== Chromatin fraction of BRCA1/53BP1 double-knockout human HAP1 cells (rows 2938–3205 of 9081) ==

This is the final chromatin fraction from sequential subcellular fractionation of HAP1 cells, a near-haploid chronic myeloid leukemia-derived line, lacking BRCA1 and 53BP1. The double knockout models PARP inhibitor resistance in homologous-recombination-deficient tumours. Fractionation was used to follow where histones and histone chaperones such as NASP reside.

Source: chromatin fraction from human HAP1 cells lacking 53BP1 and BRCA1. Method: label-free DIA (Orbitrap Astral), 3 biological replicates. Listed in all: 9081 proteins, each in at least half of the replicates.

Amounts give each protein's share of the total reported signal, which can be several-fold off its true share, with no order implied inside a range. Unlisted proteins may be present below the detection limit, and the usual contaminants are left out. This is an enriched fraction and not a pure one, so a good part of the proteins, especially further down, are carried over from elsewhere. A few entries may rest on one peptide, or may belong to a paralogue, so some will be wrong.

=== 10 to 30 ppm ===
* ABCB10 – ATP-binding cassette sub-family B member 10, mitochondrial
* ABCC4 – ATP-binding cassette sub-family C member 4
* ACBD3 – Golgi resident protein GCP60
* AKR1A1 – Aldo-keto reductase family 1 member A1
* ALG6 – Dolichyl pyrophosphate Man9GlcNAc2 alpha-1,3-glucosyltransferase
* ALG9 – Alpha-1,2-mannosyltransferase ALG9
* ANK2/AFG3L2 – Ankyrin-2
* ANKLE2 – Ankyrin repeat and LEM domain-containing protein 2
* ANKRD17/ANKHD1 – Ankyrin repeat domain-containing protein 17
* ANO10 – Anoctamin-10
* APP – Amyloid-beta precursor protein
* ARFGAP1 – ADP-ribosylation factor GTPase-activating protein 1
* ARHGEF12 – Rho guanine nucleotide exchange factor 12
* ARID2 – AT-rich interactive domain-containing protein 2
* ATG9A – Autophagy-related protein 9A
* ATP10D – Phospholipid-transporting ATPase VD
* ATP5F1E/ATP5F1EP2 – ATP synthase F(1) complex subunit epsilon, mitochondrial
* ATP5MK – ATP synthase F(0) complex subunit k, mitochondrial
* ATXN2 – Ataxin-2
* AURKA – Aurora kinase A
* BCAT2 – Branched-chain-amino-acid aminotransferase, mitochondrial
* BCKDHA – 2-oxoisovalerate dehydrogenase subunit alpha, mitochondrial
* BMP2K – BMP-2-inducible protein kinase
* BNIP1 – Vesicle transport protein SEC20
* C17orf75 – Protein Njmu-R1
* C1D – Nuclear nucleic acid-binding protein C1D
* C2CD5 – C2 domain-containing protein 5
* C5orf24 – UPF0461 protein C5orf24
* CACNA2D2 – Voltage-dependent calcium channel subunit alpha-2/delta-2
* CCDC50 – Coiled-coil domain-containing protein 50
* CCNY – Cyclin-Y
* CDCA8 – Borealin
* CDK6 – Cyclin-dependent kinase 6
* CEPT1 – Choline/ethanolaminephosphotransferase 1
* CFDP1 – Craniofacial development protein 1
* CHCHD2/CHCHD2P9 – Coiled-coil-helix-coiled-coil-helix domain-containing protein 2
* CHCHD4 – Mitochondrial intermembrane space import and assembly protein 40
* CHMP2A – Charged multivesicular body protein 2a
* CLCC1 – Chloride channel CLIC-like protein 1
* CLCN7 – H(+)/Cl(-) exchange transporter 7
* CLNS1A – Methylosome subunit pICln
* CLSPN – Claspin
* CNOT1 – CCR4-NOT transcription complex subunit 1
* CNOT10 – CCR4-NOT transcription complex subunit 10
* CNOT3 – CCR4-NOT transcription complex subunit 3
* COIL – Coilin
* COMMD4 – COMM domain-containing protein 4
* COMT – Catechol O-methyltransferase
* CUL2 – Cullin-2
* CUL4A – Cullin-4A
* CWF19L1 – CWF19-like protein 1
* CZIB – CXXC motif containing zinc binding protein
* DAB2IP – Disabled homolog 2-interacting protein
* DACH1 – Dachshund homolog 1
* DCP2 – m7GpppN-mRNA hydrolase
* DDX52 – Probable ATP-dependent RNA helicase DDX52
* DDX54 – ATP-dependent RNA helicase DDX54
* DDX55 – ATP-dependent RNA helicase DDX55
* DEGS1 – Sphingolipid delta(4)-desaturase DES1
* DERA – Deoxyribose-phosphate aldolase
* DERL2/DERL3 – Derlin-2
* DGLUCY – D-glutamate cyclase, mitochondrial
* DHRS4 – Dehydrogenase/reductase SDR family member 4
* DHX29 – ATP-dependent RNA helicase DHX29
* DNAJC11 – DnaJ homolog subfamily C member 11
* DNM3 – Dynamin-3
* DNPEP – Aspartyl aminopeptidase
* DNPH1 – 5-hydroxymethyl-dUMP N-hydrolase
* DPP3 – Dipeptidyl peptidase 3
* DTNB – Dystrobrevin beta
* DYNC2I1 – Cytoplasmic dynein 2 intermediate chain 1
* EFL1 – Elongation factor-like GTPase 1
* ELMOD2 – ELMO domain-containing protein 2
* ENDOG – Endonuclease G, mitochondrial
* ENSA/ARPP19 – Alpha-endosulfine
* EPHB3 – Ephrin type-B receptor 3
* ERAL1 – GTPase Era, mitochondrial
* ERG28 – Ergosterol biosynthetic protein 28 homolog
* FAM241A – Uncharacterized protein FAM241A
* FARP2 – FERM, ARHGEF and pleckstrin domain-containing protein 2
* FGFR1OP2 – FGFR1 oncogene partner 2
* FKBP5 – Peptidyl-prolyl cis-trans isomerase FKBP5
* FNBP4 – Formin-binding protein 4
* FUNDC2 – FUN14 domain-containing protein 2
* FUT8 – Alpha-(1,6)-fucosyltransferase
* GALNT1 – Polypeptide N-acetylgalactosaminyltransferase 1
* GCN1 – Stalled ribosome sensor GCN1
* GGA2/GGA3/GGA1 – ADP-ribosylation factor-binding protein GGA2
* GINS4 – DNA replication complex GINS protein SLD5
* GOLGA7 – Golgin subfamily A member 7
* GOLM1 – Golgi membrane protein 1
* GON7 – EKC/KEOPS complex subunit GON7
* GPALPP1 – GPALPP motifs-containing protein 1
* GPATCH1 – G patch domain-containing protein 1
* GPD1L – Glycerol-3-phosphate dehydrogenase 1-like protein
* GTF2E2 – Transcription initiation factor IIE subunit beta
* GTF3C5 – General transcription factor 3C polypeptide 5
* GTPBP10 – GTP-binding protein 10
* GUK1 – Guanylate kinase
* GYS1 – Glycogen [starch] synthase, muscle
* HBS1L – HBS1-like protein
* HECTD1 – E3 ubiquitin-protein ligase HECTD1
* HGS – Hepatocyte growth factor-regulated tyrosine kinase substrate
* HIP1R/HIP1 – Huntingtin-interacting protein 1-related protein
* HSCB – Iron-sulfur cluster co-chaperone protein HscB
* ICE2 – Little elongation complex subunit 2
* IGBP1 – Immunoglobulin-binding protein 1
* INPP5B – Type II inositol 1,4,5-trisphosphate 5-phosphatase
* ITPRID2 – Protein ITPRID2
* KIFBP – KIF-binding protein
* KIN – DNA/RNA-binding protein KIN17
* KPNA6 – Importin subunit alpha-7
* L2HGDH – L-2-hydroxyglutarate dehydrogenase, mitochondrial
* LEMD3 – Inner nuclear membrane protein Man1
* LGALSL – Galectin-related protein
* LIMCH1 – LIM and calponin homology domains-containing protein 1
* LMBRD1 – Lysosomal cobalamin transport escort protein LMBD1
* LMTK2 – Serine/threonine-protein kinase LMTK2
* LRIF1 – Ligand-dependent nuclear receptor-interacting factor 1
* LRRC8E – Volume-regulated anion channel subunit LRRC8E
* LRWD1 – Leucine-rich repeat and WD repeat-containing protein 1
* MACF1 – Microtubule-actin cross-linking factor 1, isoforms 1/2/3/4/5
* MALSU1 – Mitochondrial assembly of ribosomal large subunit protein 1
* MAP4K4/TNIK/MINK1 – Mitogen-activated protein kinase kinase kinase kinase 4
* MAST4/RPS6KA1/RPS6KA3/… – Microtubule-associated serine/threonine-protein kinase 4
* MAZ – Myc-associated zinc finger protein
* MBD1 – Methyl-CpG-binding domain protein 1
* MCMBP – Mini-chromosome maintenance complex-binding protein
* MECR – Enoyl-[acyl-carrier-protein] reductase, mitochondrial
* MED13L – Mediator of RNA polymerase II transcription subunit 13-like
* MED25 – Mediator of RNA polymerase II transcription subunit 25
* METTL3 – N(6)-adenosine-methyltransferase catalytic subunit METTL3
* MIA3 – Transport and Golgi organization protein 1 homolog
* MKLN1 – Muskelin
* MRFAP1 – MORF4 family-associated protein 1
* MRPL35 – Large ribosomal subunit protein bL35m
* MTARC1 – Mitochondrial amidoxime-reducing component 1
* MYO1C – Unconventional myosin-Ic
* NAMPT – Nicotinamide phosphoribosyltransferase
* NAT14 – Probable N-acetyltransferase 14
* NDRG3 – Protein NDRG3
* NDUFA7 – NADH dehydrogenase [ubiquinone] 1 alpha subcomplex subunit 7
* NEMP1 – Nuclear envelope integral membrane protein 1
* NFXL1 – NF-X1-type zinc finger protein NFXL1
* NKX2-1/NKX2-2/NKX2-4 – Homeobox protein Nkx-2.1
* NME7 – Nucleoside diphosphate kinase homolog 7
* NOL10 – Nucleolar protein 10
* NRAS – GTPase NRas
* NRBP1 – Nuclear receptor-binding protein
* OCRL – Inositol polyphosphate 5-phosphatase OCRL
* ODR4 – Protein odr-4 homolog
* OSBPL3 – Oxysterol-binding protein-related protein 3
* OSBPL6 – Oxysterol-binding protein-related protein 6
* PAFAH1B2 – Platelet-activating factor acetylhydrolase IB subunit alpha2
* PAM16 – Mitochondrial import inner membrane translocase subunit TIM16
* PARD3 – Partitioning defective 3 homolog
* PCYOX1L – Prenylcysteine oxidase 1-like
* PDCD6 – Programmed cell death protein 6
* PDCD7 – Programmed cell death protein 7
* PDE5A – cGMP-specific 3',5'-cyclic phosphodiesterase
* PDK3 – [Pyruvate dehydrogenase (acetyl-transferring)] kinase isozyme 3, mitochondrial
* PFKM – ATP-dependent 6-phosphofructokinase, muscle type
* PGM3 – Phosphoacetylglucosamine mutase
* PIP4P1 – Type 1 phosphatidylinositol 4,5-bisphosphate 4-phosphatase
* PKN2 – Serine/threonine-protein kinase N2
* PLPBP – Pyridoxal phosphate homeostasis protein
* PPFIA1 – Liprin-alpha-1
* PPP4R2 – Serine/threonine-protein phosphatase 4 regulatory subunit 2
* PREPL – Prolyl endopeptidase-like
* PRP4K – Serine/threonine-protein kinase PRP4 homolog
* PSMG2 – Proteasome assembly chaperone 2
* PSMG3 – Proteasome assembly chaperone 3
* PSTPIP2 – Proline-serine-threonine phosphatase-interacting protein 2
* PTPN13 – Tyrosine-protein phosphatase non-receptor type 13
* PTPN2 – Tyrosine-protein phosphatase non-receptor type 2
* PTPRD – Receptor-type tyrosine-protein phosphatase delta
* PURB – Transcriptional regulator protein Pur-beta
* PYCR3 – Pyrroline-5-carboxylate reductase 3
* QSOX2 – Sulfhydryl oxidase 2
* RAB12 – Ras-related protein Rab-12
* RAF1 – RAF proto-oncogene serine/threonine-protein kinase
* RAMAC/RAMACL – RNA guanine-N7 methyltransferase activating subunit
* RBBP6 – E3 ubiquitin-protein ligase RBBP6
* RBM15B – Putative RNA-binding protein 15B
* RBM33 – RNA-binding protein 33
* REEP4 – Receptor expression-enhancing protein 4
* REXO2 – Oligoribonuclease, mitochondrial
* RHOT1 – Mitochondrial Rho GTPase 1
* RING1 – E3 ubiquitin-protein ligase RING1
* RINT1 – RAD50-interacting protein 1
* RIOX2 – Ribosomal oxygenase 2
* RNF169 – E3 ubiquitin-protein ligase RNF169
* ROMO1 – Reactive oxygen species modulator 1
* RP2 – Protein XRP2
* RPAP3 – RNA polymerase II-associated protein 3
* RPL28 – Large ribosomal subunit protein eL28
* RRAGA/RRAGB – Ras-related GTP-binding protein A
* RSBN1 – Lysine-specific demethylase 9
* RSRC2 – Arginine/serine-rich coiled-coil protein 2
* SAR1B – Small COPII coat GTPase SAR1B
* SATB1 – DNA-binding protein SATB1
* SCAF8/SCAF4 – SR-related and CTD-associated factor 8
* SCFD2 – Sec1 family domain-containing protein 2
* SEC24C – Protein transport protein Sec24C
* SEMA6B – Semaphorin-6B
* SGO2 – Shugoshin 2
* SIPA1L3 – Signal-induced proliferation-associated 1-like protein 3
* SKIC3 – Superkiller complex protein 3
* SLC12A7 – Solute carrier family 12 member 7
* SLC33A1 – Acetyl-coenzyme A transporter 1
* SLC35B4 – Nucleotide sugar transporter SLC35B4
* SLC35F2 – Solute carrier family 35 member F2
* SLC39A10 – Zinc transporter ZIP10
* SMAD2 – Mothers against decapentaplegic homolog 2
* SMARCD3 – SWI/SNF-related matrix-associated actin-dependent regulator of chromatin subfamily D member 3
* SNIP1 – Smad nuclear-interacting protein 1
* SNX1 – Sorting nexin-1
* SPINDOC – Spindlin interactor and repressor of chromatin-binding protein
* SRPK2 – SRSF protein kinase 2
* STBD1 – Starch-binding domain-containing protein 1
* SUGP1 – SURP and G-patch domain-containing protein 1
* SYF2 – Pre-mRNA-splicing factor SYF2
* TACC3 – Transforming acidic coiled-coil-containing protein 3
* TAF4 – Transcription initiation factor TFIID subunit 4
* TARBP2 – RISC-loading complex subunit TARBP2
* TENM3 – Teneurin-3
* TFAP2C/TFAP2A – Transcription factor AP-2 gamma
* TIPRL – TIP41-like protein
* TMED1 – Transmembrane emp24 domain-containing protein 1
* TMEM128 – Transmembrane protein 128
* TMLHE – Trimethyllysine dioxygenase, mitochondrial
* TMOD2 – Tropomodulin-2
* TOX4/TOX3/TOX2 – TOX high mobility group box family member 4
* TPBG – Trophoblast glycoprotein
* TRABD – TraB domain-containing protein
* TRAPPC8 – Trafficking protein particle complex subunit 8
* TRIM9 – E3 ubiquitin-protein ligase TRIM9
* TRIQK – Triple QxxK/R motif-containing protein
* TRPS1 – Zinc finger transcription factor Trps1
* TSPYL1 – Testis-specific Y-encoded-like protein 1
* TSR2 – Pre-rRNA-processing protein TSR2 homolog
* TTC4 – Tetratricopeptide repeat protein 4
* TYW1/TYW1B – S-adenosyl-L-methionine-dependent tRNA 4-demethylwyosine synthase TYW1
* UBAC2 – Ubiquitin-associated domain-containing protein 2
* UBE2E2/UBE2E3/UBE2E1 – Ubiquitin-conjugating enzyme E2 E2
* UBE2O – (E3-independent) E2 ubiquitin-conjugating enzyme
* UBE3A – Ubiquitin-protein ligase E3A
* UBIAD1 – UbiA prenyltransferase domain-containing protein 1
* UBR4 – E3 ubiquitin-protein ligase UBR4
* UBR5 – E3 ubiquitin-protein ligase UBR5
* UBR7 – Putative E3 ubiquitin-protein ligase UBR7
* UCK1 – Uridine-cytidine kinase 1
* UCK2 – Uridine-cytidine kinase 2
* UFSP2 – Ufm1-specific protease 2
* UGGT2 – UDP-glucose:glycoprotein glucosyltransferase 2
* UNC45A – Protein unc-45 homolog A
* UROD – Uroporphyrinogen decarboxylase
* USP24 – Ubiquitin carboxyl-terminal hydrolase 24
* USP48 – Ubiquitin carboxyl-terminal hydrolase 48
* WARS2 – Tryptophan--tRNA ligase, mitochondrial
* WDFY1 – WD repeat and FYVE domain-containing protein 1
* WDR48 – WD repeat-containing protein 48
* XPOT – Exportin-T
* ZBTB33 – Transcriptional regulator Kaiso
* ZNF292 – Zinc finger protein 292
* ZNF462 – Zinc finger protein 462
* ZW10 – Centromere/kinetochore protein zw10 homolog
* ZYX – Zyxin